== Short-chain fatty acids in feces of pregnant germ-free mice colonised by fecal microbiota transplant ==

Female germ-free mice were colonised with a fecal microbiota transplant and followed through pregnancy. This is the control group, fed standard chow, from a study testing a Lactobacillus plantarum probiotic. Short-chain fatty acids, which gut bacteria make by fermenting dietary fibre and protein, were measured in their feces by gas chromatography–mass spectrometry.

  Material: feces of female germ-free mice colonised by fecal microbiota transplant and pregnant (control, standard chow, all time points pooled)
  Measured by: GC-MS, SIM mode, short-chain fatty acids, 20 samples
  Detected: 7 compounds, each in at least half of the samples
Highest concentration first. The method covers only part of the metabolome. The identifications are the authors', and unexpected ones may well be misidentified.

Acetic acid; Propionic acid; Butyric acid; Valeric acid; Isobutyric acid; Isovaleric acid; Caproic acid.

Acetic acid is by far the largest share, followed by propionic and butyric acid, the usual order for bacterial fermentation of carbohydrate in the mammalian gut. The branched-chain isobutyric and isovaleric acids come mainly from bacterial breakdown of the amino acids valine and leucine and make up a small share.